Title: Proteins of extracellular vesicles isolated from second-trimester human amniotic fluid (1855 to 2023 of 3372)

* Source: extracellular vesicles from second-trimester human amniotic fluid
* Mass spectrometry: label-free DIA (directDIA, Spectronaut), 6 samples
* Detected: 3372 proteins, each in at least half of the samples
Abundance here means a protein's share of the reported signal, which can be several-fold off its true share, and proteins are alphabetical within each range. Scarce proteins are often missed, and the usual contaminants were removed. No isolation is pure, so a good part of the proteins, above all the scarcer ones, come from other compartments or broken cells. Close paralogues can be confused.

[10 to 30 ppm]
* AASDHPPT
* ABRAXAS2
* ACOT2/ACOT1
* ACTR1A
* ADD1
* ADGRE5
* ADGRF1
* ADH1A
* ADK
* AGTR1
* AK1
* AKR1B10
* AKR1C2
* ALOX15
* ANKRD13A
* ARAF
* ARAP1
* ARHGDIB
* ARL1
* ARPC1B
* ATP6V1G1
* AXL
* B3GAT3
* B3GNT8
* B9D1
* BAG5
* BGN
* BLVRA
* CA14
* CAD
* CALR
* CARS1
* CCDC17
* CERK
* CFTR
* COL17A1
* CORO2A
* CRTAP
* CTPS2
* CUL1
* CYP2W1
* CYTL1
* DDX19A
* DEPDC7
* DNAJC13
* DNPEP
* DPP7
* ECHDC1
* EIF1AY/EIF1AX
* EIF3B
* EIF3C
* EIF3D
* EIF4H
* ERP44
* EXOC5
* F5
* FCGRT
* FGFR1
* FHIT
* FHL1
* FMNL2
* GABARAPL2
* GCLC
* GGT7
* GLTPD2
* GMFB
* GNA15
* GNG2
* GRK6
* GSK3B
* GSPT1
* GSTA4
* GUCD1
* HOMER1
* HSPBP1
* IDE
* IFT57
* IFT80
* IFT81
* INF2
* ITIH5
* KIAA0319L
* KIRREL1
* LCK
* LCP1
* LDLR
* LRATD2
* LRP6
* MAP4K4
* METRN
* MTMR11
* MUC15
* MUC21
* MVP
* MYG1
* NAP1L4
* NAT2
* NECAP2
* NSFL1C
* NUBP1
* P2RX4
* PALM
* PDIA6
* PFDN6
* PGP
* PHPT1
* PLCD3
* PLEKHO2
* PRPS2
* PSMA3
* PSMB6
* PSMC6
* PSMD14
* PSMD3
* PTPN3
* PTPN6
* PTPRG
* PTPRM
* PXDN
* RAB38
* REEP6
* RNF13
* RPL17
* RPL24
* RPL29
* RPS20
* RPS5
* RPS7
* SBF2
* SEMA3B
* SERPINB9
* SH3GLB2
* SIDT2
* SLC16A1
* SLC17A1
* SLC22A3
* SLC25A5/SLC25A6
* SLC2A7
* SLC5A4
* SLC7A4
* SLCO2B1
* SND1
* SPINT2
* SPON1
* STK38L
* STUB1
* STX12
* SVEP1
* SWAP70
* TAGLN
* TICAM2/TMED7
* TJP1
* TMED4
* TMEM87A
* TRAF4
* TRAPPC4
* TRIM14
* TSPAN19
* TTC39C
* TXNL1
* UNC13B
* USP12
* USP6NL
* VNN2
* VPS33A
* WDR54
* WIPF2
* XRCC6
* YARS1